SSR4, Uncharacterized protein, Cavia porcellus

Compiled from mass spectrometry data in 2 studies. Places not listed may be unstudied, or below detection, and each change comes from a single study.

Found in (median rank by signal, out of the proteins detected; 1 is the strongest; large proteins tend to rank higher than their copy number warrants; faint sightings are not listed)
- sclera — rank 2300 of 6100 (1 study)
- choroid — rank 2600 of 6700 (1 study)
- retina — rank 3400 of 6600 (1 study)

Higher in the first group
- left ventricle free wall of guinea pig hearts; aortic constriction plus isoproterenol heart failure vs sham control: 1.3-fold (n=4)